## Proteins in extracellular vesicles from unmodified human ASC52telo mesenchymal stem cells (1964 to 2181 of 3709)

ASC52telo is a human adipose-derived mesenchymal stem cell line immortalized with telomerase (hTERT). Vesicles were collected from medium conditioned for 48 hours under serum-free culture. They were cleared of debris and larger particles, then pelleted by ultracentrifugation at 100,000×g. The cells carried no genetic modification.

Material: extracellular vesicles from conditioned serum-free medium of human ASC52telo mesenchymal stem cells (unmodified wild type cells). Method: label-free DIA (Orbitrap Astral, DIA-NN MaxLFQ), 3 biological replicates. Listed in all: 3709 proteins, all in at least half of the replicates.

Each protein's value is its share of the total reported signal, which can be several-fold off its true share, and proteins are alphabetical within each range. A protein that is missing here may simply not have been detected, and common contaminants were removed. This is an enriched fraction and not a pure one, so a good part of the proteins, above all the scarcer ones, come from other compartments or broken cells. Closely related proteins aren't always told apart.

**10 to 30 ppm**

| Gene name | Protein id | Known location |
| --- | --- | --- |
| ABR | Q12979 | cell projection and dendritic spine |
| ACACA | Q13085 | cytoplasm and cytosol |
| ACAP2 | Q15057 | cell membrane and endosome membrane |
| ACAT2 | Q9BWD1 | cytoplasm and cytosol |
| ACE | P12821 | cell membrane and cytoplasm |
| ACIN1 | Q9UKV3 | nucleus and nucleoplasm |
| ACOT9 | Q9Y305 | mitochondrion |
| ACYP1 | P07311 |  |
| ADI1 | Q9BV57 | cytoplasm and nucleus |
| AIDA | Q96BJ3 |  |
| AIP | O00170 | cytoplasm |
| AKR7A2 | O43488 | mitochondrion and Golgi |
| APOBEC3C | Q9NRW3 | nucleus and cytoplasm |
| ARF5 | P84085 | Golgi and cytoplasm |
| ARFGAP1 | Q8N6T3 | cytoplasm and Golgi |
| ARHGEF2 | Q92974 | cytoplasm and cytoskeleton |
| ARRDC1 | Q8N5I2 | cell membrane |
| ASL | P04424 |  |
| ASPN | Q9BXN1 | secreted and extracellular space |
| ATF1/CREB1 | P18846 | nucleus |
| ATP2B2 | Q01814 | cell membrane and synapse |
| B4GALT4 | O60513 | Golgi and secreted |
| BCAT1 | P54687 | cytoplasm |
| BCLAF1 | Q9NYF8 | cytoplasm and nucleus |
| BTF3L4 | Q96K17 |  |
| CBR3 | O75828 | cytoplasm |
| CCAR2 | Q8N163 | nucleus and cytoplasm |
| CCDC88A | Q3V6T2 | cell membrane and cytoplasm |
| CD58 | P19256 | cell membrane |
| CDK5RAP3 | Q96JB5 | endoplasmic reticulum and cytoplasm |
| CHLSN | Q9BRJ6 | secreted |
| CHML | P26374 | cytoplasm and cytosol |
| CLDND1 | Q9NY35 | cell junction and tight junction |
| CNRIP1 | Q96F85 |  |
| COL21A1 | Q96P44 | secreted and extracellular space |
| COL2A1 | P02458 | secreted and extracellular space |
| COPZ1 | P61923 | cytoplasm and Golgi |
| COX6B1 | P14854 | mitochondrion |
| CPOX | P36551 | mitochondrion |
| CRELD2 | Q6UXH1 | endoplasmic reticulum |
| CSMD2 | Q7Z408 | cell membrane |
| CSNK2A3/CSNK2A1 | Q8NEV1 |  |
| CSNK2B | P67870 | nucleus |
| CTSS | P25774 | lysosome and secreted |
| DAB2 | P98082 | cytoplasm and cytoplasmic vesicle |
| DCK | P27707 | nucleus |
| DCTD | P32321 |  |
| DCTN4 | Q9UJW0 | cytoplasm and cytoskeleton |
| DDR2 | Q16832 | cell membrane |
| DDX5 | P17844 | nucleus and nucleolus |
| DIP2B | Q9P265 | cell projection and dendrite |
| DKC1 | O60832 | nucleus and nucleolus |
| DLG1 | Q12959 | cell membrane and basolateral cell membrane |
| DTYMK | P23919 |  |
| ECH1 | Q13011 | mitochondrion and peroxisome |
| ENSA | O43768 | cytoplasm |
| ERC1 | Q8IUD2 | cytoplasm and cytoskeleton |
| EXOSC2 | Q13868 | cytoplasm and nucleus |
| FABP3 | P05413 | cytoplasm |
| FAF1 | Q9UNN5 | nucleus |
| FAM114A1 | Q8IWE2 | cytoplasm |
| FJX1 | Q86VR8 | secreted |
| FNTA | P49354 |  |
| FZD2 | Q14332 | membrane and cell membrane |
| GALC | P54803 | lysosome |
| GBF1 | Q92538 | Golgi and endoplasmic reticulum |
| GBP1 | P32455 | cytoplasmic vesicle membrane and Golgi |
| GCLM | P48507 |  |
| GET3 | O43681 | cytoplasm and endoplasmic reticulum |
| GGCT | O75223 |  |
| GNPNAT1 | Q96EK6 | Golgi and endosome membrane |
| GTF2I | P78347 | cytoplasm and nucleus |
| H2AC4/H2AC11/H2AC18/… | P04908 | nucleus and chromosome |
| HADHB | P55084 | mitochondrion and endoplasmic reticulum |
| HAS2/HAS3 | Q92819 | cell membrane and endoplasmic reticulum |
| HCFC1 | P51610 | cytoplasm and nucleus |
| HMGA2 | P52926 | nucleus |
| HSD17B10 | Q99714 | mitochondrion |
| HTRA2 | O43464 | mitochondrion and endoplasmic reticulum |
| IAH1 | Q2TAA2 |  |
| IARS2 | Q9NSE4 | mitochondrion |
| IDS | P22304 | lysosome |
| IFT25 | Q9Y547 | cell projection and cilium |
| IL6ST | P40189 | cell membrane and secreted |
| ITGA1 | P56199 | membrane |
| ITGA6 | P23229 | cell membrane |
| IZUMO1 | Q8IYV9 | cell membrane and cytoplasmic vesicle |
| KAZALD1 | Q96I82 | secreted and extracellular space |
| KIFBP | Q96EK5 | cytoplasm and cytoskeleton |
| LGALS8 | O00214 | cytoplasmic vesicle and cytoplasm |
| LPAR1 | Q92633 | cell surface and cell membrane |
| LRPPRC | P42704 | mitochondrion and nucleus |
| LRRC32 | Q14392 | cell membrane and cell surface |
| LRRC47 | Q8N1G4 |  |
| LRRC57 | Q8N9N7 | membrane |
| LUC7L3 | O95232 | nucleus |
| M6PR | P20645 | lysosome |
| MAD1L1 | Q9Y6D9 | nucleus and chromosome |
| MCAM | P43121 | membrane |
| MELTF | P08582 | cell membrane |
| MEMO1 | Q9Y316 |  |
| MGAT4B | Q9UQ53 | Golgi |
| MGST1 | P10620 | endoplasmic reticulum and mitochondrion |
| MME | P08473 | cell membrane |
| MOB1B/MOB1A | Q7L9L4 | cytoplasm and nucleus |
| MSRB3 | Q8IXL7 | endoplasmic reticulum and mitochondrion |
| NAA50 | Q9GZZ1 | cytoplasm and nucleus |
| NCOA5 | Q9HCD5 | nucleus |
| NDST2 | P52849 | Golgi |
| NEDD4L | Q96PU5 | cytoplasm and Golgi |
| NEK9 | Q8TD19 | cytoplasm and nucleus |
| NFKBIZ | Q9BYH8 | nucleus |
| NIPSNAP3A/NIPSNAP3B | Q9UFN0 | cytoplasm and cytosol |
| NLGN4Y/NLGN2/NLGN4X/… | Q8NFZ3 | cell membrane and postsynaptic density membrane |
| NPR3 | P17342 | cell membrane |
| NRAS | P01111 | cell membrane and Golgi |
| NRP2 | O60462 | membrane and secreted |
| NTM | Q9P121 | cell membrane |
| P3H3 | Q8IVL6 | endoplasmic reticulum |
| PACS1 | Q6VY07 | Golgi |
| PALM2AKAP2 | Q9Y2D5 | apical cell membrane |
| PARP4 | Q9UKK3 | cytoplasm and nucleus |
| PCBD1 | P61457 | cytoplasm and nucleus |
| PCDHGA10/PCDHGA11/PCDHGA8 | Q9Y5H3 | cell membrane |
| PCNP | Q8WW12 | nucleus |
| PDCL3 | Q9H2J4 | cytoplasm and perinuclear region |
| PDE1C | Q14123 | lysosome |
| PFKM | P08237 | cytoplasm |
| PGRMC2 | O15173 | membrane and nucleus |
| PHF5A | Q7RTV0 | nucleus |
| PIP4K2A | P48426 | cell membrane and nucleus |
| PLPP1 | O14494 | cell membrane and apical cell membrane |
| PNPO | Q9NVS9 |  |
| POGLUT2 | Q6UW63 | endoplasmic reticulum |
| POLR2B | P30876 | nucleus |
| PPID | Q08752 | cytoplasm and nucleus |
| PPIF | P30405 | mitochondrion |
| PPIH | O43447 | nucleus and cytoplasm |
| PPIL3 | Q9H2H8 |  |
| PPME1 | Q9Y570 |  |
| PPP2R5D | Q14738 | cytoplasm and nucleus |
| PPP3R1 | P63098 | cytoplasm and cytosol |
| PPP4R3A/PPP4R3B | Q6IN85 | cytoplasm and cytoskeleton |
| PPP6C | O00743 | mitochondrion and cytoplasm |
| PPP6R3 | Q5H9R7 | cytoplasm and nucleus |
| PPWD1 | Q96BP3 | nucleus |
| PSMD10 | O75832 | cytoplasm and nucleus |
| PSMF1 | Q92530 | cytoplasm and endoplasmic reticulum |
| PTPN23 | Q9H3S7 | nucleus and cytoplasm |
| PUDP | Q08623 |  |
| PUF60 | Q9UHX1 | nucleus |
| RAB22A/RAB31 | Q9UL26 | endosome membrane and cell membrane |
| RAB34 | Q9BZG1 | cytoplasm and Golgi |
| RAB5A | P20339 | cell membrane and early endosome membrane |
| RAB5B | P61020 | cell membrane and early endosome membrane |
| RAD50 | Q92878 | nucleus and chromosome |
| RBM25 | P49756 | nucleus and cytoplasm |
| RHOB | P62745 | late endosome membrane and cell membrane |
| RP2 | O75695 | cell membrane and cell projection |
| RPAP3 | Q9H6T3 |  |
| RPL15 | P61313 | cytoplasm |
| RPL37A/RPL37AP8 | P61513 | cytoplasm |
| RPL38 | P63173 | cytoplasm |
| RRM1 | P23921 | cytoplasm |
| S100A9 | P06702 | secreted and cytoplasm |
| SAA1/SAA2 | P0DJI8 | secreted |
| SAFB2 | Q14151 | cytoplasm and nucleus |
| SARNP | P82979 | nucleus |
| SART3 | Q15020 | nucleus and nucleoplasm |
| SCP2 | P22307 | peroxisome and cytoplasm |
| SCPEP1 | Q9HB40 | secreted |
| SEPTIN10 | Q9P0V9 | cytoplasm and cytoskeleton |
| SETD7 | Q8WTS6 | nucleus and chromosome |
| SF3B6 | Q9Y3B4 | nucleus |
| SKIC2 | Q15477 | nucleus and cytoplasm |
| SLC12A2 | P55011 | basolateral cell membrane |
| SLC17A5 | Q9NRA2 | basolateral cell membrane and cytoplasmic vesicle |
| SLC25A6/SLC25A5/SLC25A4/… | P12236 | mitochondrion and membrane |
| SLC30A1 | Q9Y6M5 | cell membrane and basolateral cell membrane |
| SLC4A1AP | Q9BWU0 | nucleus and cytoplasm |
| SMC1A | Q14683 | nucleus and chromosome |
| SNRPB2 | P08579 | nucleus |
| SNX27 | Q96L92 | early endosome membrane and cytoplasm |
| SPAST | Q9UBP0 | membrane and endoplasmic reticulum |
| SRP72 | O76094 | cytoplasm and endoplasmic reticulum |
| STAMBP | O95630 | nucleus and membrane |
| SUPV3L1 | Q8IYB8 | nucleus and mitochondrion |
| TBL1Y/TBL1X/TBL1XR1 | Q9BQ87 | nucleus |
| TCOF1 | Q13428 | nucleus and nucleolus |
| THRAP3 | Q9Y2W1 | nucleus and nucleoplasm |
| TIAL1/TIA1 | Q01085 | nucleus and cytoplasm |
| TM9SF2 | Q99805 | endosome membrane and Golgi |
| TMED2 | Q15363 | cytoplasmic vesicle membrane and cytoplasmic vesicle |
| TOLLIP | Q9H0E2 | cytoplasm and endosome |
| TOR1AIP1 | Q5JTV8 | nucleus |
| TPMT | P51580 | cytoplasm |
| TRA2A | Q13595 | nucleus |
| TRAPPC3 | O43617 | Golgi and endoplasmic reticulum |
| TRNT1 | Q96Q11 | mitochondrion and cytoplasm |
| TRPM4 | Q8TD43 | cell membrane and endoplasmic reticulum |
| TSKU | Q8WUA8 | secreted |
| UBAP2L | Q14157 | nucleus and chromosome |
| UBE2A | P49459 | late endosome and lysosome |
| UBE2M | P61081 |  |
| UBE2R2 | Q712K3 |  |
| UBL5 | Q9BZL1 | cytoplasm and nucleus |
| UFD1 | Q92890 | nucleus and cytoplasm |
| VAMP7 | P51809 | cytoplasmic vesicle and secretory vesicle membrane |
| VDAC2 | P45880 | mitochondrion and membrane |
| VNN1 | O95497 | cell membrane |
| VPS4B | O75351 | late endosome membrane |
| VWF | P04275 | secreted and extracellular space |
| WASHC5 | Q12768 | cytoplasm and cytosol |
| WDR26 | Q9H7D7 | cytoplasm and nucleus |
| WRNIP1 | Q96S55 | nucleus and cytoplasm |
| YTHDF3/YTHDF1 | Q7Z739 | cytoplasm and cytosol |
| ZDHHC20 | Q5W0Z9 | Golgi and cell membrane |
| ZRANB2 | O95218 | nucleus |